**ZMO1874 (BolA family protein), Zymomonas mobilis**

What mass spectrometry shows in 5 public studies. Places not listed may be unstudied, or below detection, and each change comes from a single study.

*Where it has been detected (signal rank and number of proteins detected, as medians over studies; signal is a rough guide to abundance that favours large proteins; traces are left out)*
- cultured cells — #940 of 1600 (3 studies, 790 to 1000)

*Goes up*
- oxygen exposure for 30 min vs anaerobic time zero [Zymomonas mobilis ZM4 cultures in minimal glucose medium]: 2x (n=3)
- oxygen exposure for 60 min vs anaerobic time zero [Zymomonas mobilis ZM4 cultures in minimal glucose medium]: 2.7x (n=3)
- oxygen exposure for 120 min vs anaerobic time zero [Zymomonas mobilis ZM4 cultures in minimal glucose medium]: 3.4x (n=3)
- cellobiose-adapted growth vs glucose growth [cell pellets of Zymomonas mobilis ZM4 expressing Caulobacter crescentus glycosyl hydrolase GH3]: 4.4x (n=3)
- aerobic vs anaerobic growth, rich medium, growth phase [Zymomonas mobilis ZM4 cells grown in rich medium with glucose]: 2.9x (n=3)
- aerobic vs anaerobic growth, rich medium, stationary phase [Zymomonas mobilis ZM4 cells grown in rich medium with glucose]: 3.9x (n=3)
- 0.1 M isobutanol vs untreated minimal medium [Zymomonas mobilis ZM4 cultures grown anaerobically]: 1.7x (n=4)
- 0.15 M isobutanol vs untreated minimal medium [Zymomonas mobilis ZM4 cultures grown anaerobically]: 2.6x (n=4)